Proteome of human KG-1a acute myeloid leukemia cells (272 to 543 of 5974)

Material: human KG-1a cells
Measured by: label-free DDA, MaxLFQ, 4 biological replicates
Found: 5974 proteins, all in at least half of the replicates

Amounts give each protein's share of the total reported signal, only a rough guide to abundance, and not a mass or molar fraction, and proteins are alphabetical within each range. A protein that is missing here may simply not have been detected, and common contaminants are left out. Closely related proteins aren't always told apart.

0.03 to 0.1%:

| symbol | name |
| --- | --- |
| ACAT1 | Acetyl-CoA acetyltransferase, mitochondrial |
| ACTN1 | Alpha-actinin-1 |
| ADA | Adenosine deaminase |
| ADK | Adenosine kinase |
| AHSA1 | Activator of 90 kDa heat shock protein ATPase homolog 1 |
| ALDH18A1 | Delta-1-pyrroline-5-carboxylate synthase |
| ALYREF | THO complex subunit 4 |
| ANP32B | Acidic leucine-rich nuclear phosphoprotein 32 family member B |
| ANPEP | Aminopeptidase N |
| AP1B1 | AP-1 complex subunit beta-1 |
| AP2A1 | AP-2 complex subunit alpha-1 |
| ARF1 | ADP-ribosylation factor 1 |
| ARPC2 | Actin-related protein 2/3 complex subunit 2 |
| B2M | Beta-2-microglobulin |
| BCAP31 | B-cell receptor-associated protein 31 |
| BSG | Basigin |
| BZW2 | eIF5-mimic protein 1 |
| CAPN1 | Calpain-1 catalytic subunit |
| CAPRIN1 | Caprin-1 |
| CAPZA1 | F-actin-capping protein subunit alpha-1 |
| CAPZA2 | F-actin-capping protein subunit alpha-2 |
| CBX3 | Chromobox protein homolog 3 |
| CCAR2 | Cell cycle and apoptosis regulator protein 2 |
| CD44 | CD44 antigen |
| CDC37 | Hsp90 co-chaperone Cdc37 |
| CDC42 | Cell division control protein 42 homolog |
| CDK6 | Cyclin-dependent kinase 6 |
| CHD4 | Chromodomain-helicase-DNA-binding protein 4 |
| CKAP5 | Cytoskeleton-associated protein 5 |
| COPA | Coatomer subunit alpha |
| COPB1 | Coatomer subunit beta |
| COPB2 | Coatomer subunit beta' |
| COPG1 | Coatomer subunit gamma-1 |
| COX4I1 | Cytochrome c oxidase subunit 4 isoform 1, mitochondrial |
| COX5A | Cytochrome c oxidase subunit 5A, mitochondrial |
| CTSC | Dipeptidyl peptidase 1 |
| CTSD | Cathepsin D |
| DDOST | Dolichyl-diphosphooligosaccharide--protein glycosyltransferase 48 kDa subunit |
| DDX1 | ATP-dependent RNA helicase DDX1 |
| DDX3X | ATP-dependent RNA helicase DDX3X |
| DDX6 | Probable ATP-dependent RNA helicase DDX6 |
| DHX15 | ATP-dependent RNA helicase DHX15 |
| DNAJA1 | DnaJ homolog subfamily A member 1 |
| DNM2 | Dynamin-2 |
| DOCK2 | Dedicator of cytokinesis protein 2 |
| DPP3 | Dipeptidyl peptidase 3 |
| EFTUD2 | 116 kDa U5 small nuclear ribonucleoprotein component |
| EIF2S1 | Eukaryotic translation initiation factor 2 subunit 1 |
| EIF2S2 | Eukaryotic translation initiation factor 2 subunit 2 |
| EIF2S3/EIF2S3B | Eukaryotic translation initiation factor 2 subunit 3 |
| EIF3B | Eukaryotic translation initiation factor 3 subunit B |
| EIF3C/EIF3CL | Eukaryotic translation initiation factor 3 subunit C |
| EIF3G | Eukaryotic translation initiation factor 3 subunit G |
| EIF3I | Eukaryotic translation initiation factor 3 subunit I |
| EIF3L | Eukaryotic translation initiation factor 3 subunit L |
| EIF4A3 | Eukaryotic initiation factor 4A-III |
| EIF4H | Eukaryotic translation initiation factor 4H |
| EIF5 | Eukaryotic translation initiation factor 5 |
| EIF5B | Eukaryotic translation initiation factor 5B |
| ELAVL1 | ELAV-like protein 1 |
| EPB41L2 | Band 4.1-like protein 2 |
| ERH | Enhancer of rudimentary homolog |
| ERLIN2 | Erlin-2 |
| ERP29 | Endoplasmic reticulum resident protein 29 |
| ERP44 | Endoplasmic reticulum resident protein 44 |
| ESD | S-formylglutathione hydrolase |
| ESYT2 | Extended synaptotagmin-2 |
| ETFA | Electron transfer flavoprotein subunit alpha, mitochondrial |
| EVL | Ena/VASP-like protein |
| FARSB | Phenylalanine--tRNA ligase beta subunit |
| FBL | rRNA 2'-O-methyltransferase fibrillarin |
| FH | Fumarate hydratase, mitochondrial |
| FKBP3 | Peptidyl-prolyl cis-trans isomerase FKBP3 |
| FLNB | Filamin-B |
| FUS | RNA-binding protein FUS |
| G3BP2 | Ras GTPase-activating protein-binding protein 2 |
| GARS1 | Glycine--tRNA ligase |
| GART | Trifunctional purine biosynthetic protein adenosine-3 |
| GBE1 | 1,4-alpha-glucan-branching enzyme |
| GLUD1 | Glutamate dehydrogenase 1, mitochondrial |
| GMFG | Glia maturation factor gamma |
| GMPS | GMP synthase [glutamine-hydrolyzing] |
| GNB1 | Guanine nucleotide-binding protein G(I)/G(S)/G(T) subunit beta-1 |
| GOT2 | Aspartate aminotransferase, mitochondrial |
| GSPT1 | Eukaryotic peptide chain release factor GTP-binding subunit ERF3A |
| GSTO1 | Glutathione S-transferase omega-1 |
| GTF2I | General transcription factor II-I |
| H1-3 | Histone H1.3 |
| H3-7 | Histone H3-7 |
| H3C1 | Histone H3.1 |
| HADH | Hydroxyacyl-coenzyme A dehydrogenase, mitochondrial |
| HDLBP | Vigilin |
| HMGA1 | High mobility group protein HMG-I/HMG-Y |
| HMGB2 | High mobility group protein B2 |
| HMGN3 | High mobility group nucleosome-binding domain-containing protein 3 |
| HNRNPAB | Heterogeneous nuclear ribonucleoprotein A/B |
| HNRNPH3 | Heterogeneous nuclear ribonucleoprotein H3 |
| HNRNPUL1 | Heterogeneous nuclear ribonucleoprotein U-like protein 1 |
| HP1BP3 | Heterochromatin protein 1-binding protein 3 |
| HPRT1 | Hypoxanthine-guanine phosphoribosyltransferase |
| HSPA4 | Heat shock 70 kDa protein 4 |
| HSPA6 | Heat shock 70 kDa protein 6 |
| HSPE1 | 10 kDa heat shock protein, mitochondrial |
| HSPH1 | Heat shock protein 105 kDa |
| HUWE1 | E3 ubiquitin-protein ligase HUWE1 |
| IDH2 | Isocitrate dehydrogenase [NADP], mitochondrial |
| IFI16 | Gamma-interferon-inducible protein 16 |
| ILF2 | Interleukin enhancer-binding factor 2 |
| IMMT | MICOS complex subunit MIC60 |
| IPO7 | Importin-7 |
| ITGA2B | Integrin alpha-IIb |
| ITGAL | Integrin alpha-L |
| ITGB2 | Integrin beta-2 |
| KARS1 | Lysine--tRNA ligase |
| KHDRBS1 | KH domain-containing, RNA-binding, signal transduction-associated protein 1 |
| KPNA2 | Importin subunit alpha-1 |
| LASP1 | LIM and SH3 domain protein 1 |
| LMAN1 | Protein ERGIC-53 |
| LMNB2 | Lamin-B2 |
| MACF1 | Microtubule actin crosslinking factor 1 |
| MAP4 | Microtubule-associated protein |
| MAT2A | S-adenosylmethionine synthase isoform type-2 |
| MCM7 | DNA replication licensing factor MCM7 |
| MKI67 | Proliferation marker protein Ki-67 |
| MYL6 | Myosin light polypeptide 6 |
| NAA15 | N-alpha-acetyltransferase 15, NatA auxiliary subunit |
| NARS1 | Asparagine--tRNA ligase, cytoplasmic |
| NAT10 | RNA cytidine acetyltransferase |
| NHERF1 | Na(+)/H(+) exchange regulatory cofactor NHE-RF1 |
| NNT | NAD(P) transhydrogenase, mitochondrial |
| NOP56 | Nucleolar protein 56 |
| NOP58 | Nucleolar protein 58 |
| NPEPPS | Puromycin-sensitive aminopeptidase |
| NUDC | Nuclear migration protein nudC |
| NUDT21 | Cleavage and polyadenylation specificity factor subunit 5 |
| NUP210 | Nuclear pore membrane glycoprotein 210 |
| OLA1 | Obg-like ATPase 1 |
| PAG1 | Phosphoprotein associated with glycosphingolipid-enriched microdomains 1 |
| PAK2 | Serine/threonine-protein kinase PAK 2 |
| PCBP2 | Poly(rC)-binding protein 2 |
| PDCD6IP | Programmed cell death 6-interacting protein |
| PDIA4 | Protein disulfide-isomerase A4 |
| PEPD | Xaa-Pro dipeptidase |
| PFKL | ATP-dependent 6-phosphofructokinase, liver type |
| PFKP | ATP-dependent 6-phosphofructokinase, platelet type |
| PGM1 | Phosphoglucomutase-1 |
| PHB2 | Prohibitin-2 |
| PHGDH | D-3-phosphoglycerate dehydrogenase |
| PNP | Purine nucleoside phosphorylase |
| PPIB | Peptidyl-prolyl cis-trans isomerase B |
| PPP1CA | Serine/threonine-protein phosphatase PP1-alpha catalytic subunit |
| PRDX3 | Thioredoxin-dependent peroxide reductase, mitochondrial |
| PRDX4 | Peroxiredoxin-4 |
| PSIP1 | PC4 and SFRS1-interacting protein |
| PSMA1 | Proteasome subunit alpha type-1 |
| PSMA3 | Proteasome subunit alpha type-3 |
| PSMA5 | Proteasome subunit alpha type-5 |
| PSMA6 | Proteasome subunit alpha type-6 |
| PSMA7 | Proteasome subunit alpha type-7 |
| PSMC1 | 26S proteasome regulatory subunit 4 |
| PSMC3 | 26S proteasome regulatory subunit 6A |
| PSMC4 | 26S proteasome regulatory subunit 6B |
| PSMC6 | 26S proteasome regulatory subunit 10B |
| PSMD1 | 26S proteasome non-ATPase regulatory subunit 1 |
| PSMD11 | 26S proteasome non-ATPase regulatory subunit 11 |
| PSME2 | Proteasome activator complex subunit 2 |
| PTGES3 | Prostaglandin E synthase 3 |
| QARS1 | Glutamine--tRNA ligase |
| RAB11A | Ras-related protein Rab-11A |
| RAB1A | Ras-related protein Rab-1A |
| RAC2 | Ras-related C3 botulinum toxin substrate 2 |
| RAD23B | UV excision repair protein RAD23 homolog B |
| RALY | RNA-binding protein Raly |
| RANBP1 | Ran-specific GTPase-activating protein |
| RANBP2 | E3 SUMO-protein ligase RanBP2 |
| RAP1B/RAP1BL | Ras-related protein Rap-1b |
| RARS1 | Arginine--tRNA ligase, cytoplasmic |
| RBM14 | RNA-binding protein 14 |
| RCC2 | Protein RCC2 |
| RHOA | Transforming protein RhoA |
| RNF213 | E3 ubiquitin-protein ligase RNF213 |
| RNH1 | Ribonuclease inhibitor |
| RPL10 | Large ribosomal subunit protein uL16 |
| RPL13A | Large ribosomal subunit protein uL13 |
| RPL14 | Large ribosomal subunit protein eL14 |
| RPL18A | Large ribosomal subunit protein eL20 |
| RPL19 | Large ribosomal subunit protein eL19 |
| RPL21 | Large ribosomal subunit protein eL21 |
| RPL23 | Large ribosomal subunit protein uL14 |
| RPL23A | Large ribosomal subunit protein uL23 |
| RPL24 | Large ribosomal subunit protein eL24 |
| RPL26 | Large ribosomal subunit protein uL24 |
| RPL27 | Large ribosomal subunit protein eL27 |
| RPL28 | Large ribosomal subunit protein eL28 |
| RPL34 | Large ribosomal subunit protein eL34 |
| RPL9 | Large ribosomal subunit protein uL6 |
| RPLP1 | Large ribosomal subunit protein P1 |
| RPN2 | Dolichyl-diphosphooligosaccharide--protein glycosyltransferase subunit 2 |
| RPS10-NUDT3 | Small ribosomal subunit protein eS10 |
| RPS11 | Small ribosomal subunit protein uS17 |
| RPS14 | Small ribosomal subunit protein uS11 |
| RPS15 | Small ribosomal subunit protein uS19 |
| RPS15A | Small ribosomal subunit protein uS8 |
| RPS16 | Small ribosomal subunit protein uS9 |
| RPS17 | Small ribosomal subunit protein eS17 |
| RPS20 | Small ribosomal subunit protein uS10 |
| RPS21 | Small ribosomal subunit protein eS21 |
| RPS23 | Small ribosomal subunit protein uS12 |
| RPS25 | Small ribosomal subunit protein eS25 |
| RPS26/RPS26P11 | Small ribosomal subunit protein eS26 |
| RPS6 | Small ribosomal subunit protein eS6 |
| RPS8 | Small ribosomal subunit protein eS8 |
| RRBP1 | Ribosome-binding protein 1 |
| RSL1D1 | Ribosomal L1 domain-containing protein 1 |
| RUVBL1 | RuvB-like 1 |
| RUVBL2 | RuvB-like 2 |
| S100A11 | Protein S100-A11 |
| SAE1 | SUMO-activating enzyme subunit 1 |
| SDHA | Succinate dehydrogenase [ubiquinone] flavoprotein subunit, mitochondrial |
| SEPTIN2 | Septin-2 |
| SEPTIN6 | Septin-6 |
| SEPTIN7 | Septin-7 |
| SF3A1 | Splicing factor 3A subunit 1 |
| SLC25A3 | Solute carrier family 25 member 3 |
| SLC3A2 | Amino acid transporter heavy chain SLC3A2 |
| SMC2 | Structural maintenance of chromosomes protein 2 |
| SMC4 | Structural maintenance of chromosomes protein 4 |
| SND1 | Staphylococcal nuclease domain-containing protein 1 |
| SNRNP70 | U1 small nuclear ribonucleoprotein 70 kDa |
| SNRPD2 | Small nuclear ribonucleoprotein Sm D2 |
| SOD2 | Superoxide dismutase [Mn], mitochondrial |
| SP100 | Nuclear autoantigen Sp-100 |
| SRP14 | Signal recognition particle 14 kDa protein |
| SRP9 | Signal recognition particle 9 kDa protein |
| SRRM2 | Serine/arginine repetitive matrix protein 2 |
| SRRT | Serrate RNA effector molecule homolog |
| SRSF2 | Serine/arginine-rich splicing factor 2 |
| SRSF3 | Serine/arginine-rich splicing factor 3 |
| SRSF6 | Serine/arginine-rich splicing factor 6 |
| SRSF7 | Serine/arginine-rich splicing factor 7 |
| SSRP1 | FACT complex subunit SSRP1 |
| ST13/ST13P5 | Hsc70-interacting protein |
| STOM | Stomatin |
| SUMO2 | Small ubiquitin-related modifier 2 |
| TARS1 | Threonine--tRNA ligase 1, cytoplasmic |
| TBCA | Tubulin-specific chaperone A |
| TFRC | Transferrin receptor protein 1 |
| THRAP3 | Thyroid hormone receptor-associated protein 3 |
| TMPO | Lamina-associated polypeptide 2, isoform alpha |
| TOP1 | DNA topoisomerase 1 |
| TOP2B | DNA topoisomerase 2-beta |
| TPP2 | Tripeptidyl-peptidase 2 |
| TTLL12 | Tubulin--tyrosine ligase-like protein 12 |
| TXNDC5 | Thioredoxin domain-containing protein 5 |
| TXNL1 | Thioredoxin-like protein 1 |
| U2AF2 | Splicing factor U2AF 65 kDa subunit |
| UBA2 | SUMO-activating enzyme subunit 2 |
| UBASH3B | Ubiquitin-associated and SH3 domain-containing protein B |
| UBE2L3 | Ubiquitin-conjugating enzyme E2 L3 |
| UBE2N | Ubiquitin-conjugating enzyme E2 N |
| UQCRC1 | Cytochrome b-c1 complex subunit 1, mitochondrial |
| UQCRC2 | Cytochrome b-c1 complex subunit 2, mitochondrial |
| USP14 | Ubiquitin carboxyl-terminal hydrolase 14 |
| VARS1 | Valine--tRNA ligase |
| VDAC1 | Non-selective voltage-gated ion channel VDAC1 |
| VDAC2 | Non-selective voltage-gated ion channel VDAC2 |
| VDAC3 | Non-selective voltage-gated ion channel VDAC3 |
| VRK1 | Serine/threonine-protein kinase VRK1 |
| XPO1 | Exportin-1 |
| YWHAG | 14-3-3 protein gamma |
| YWHAQ | 14-3-3 protein theta |
| ZYX | Zyxin |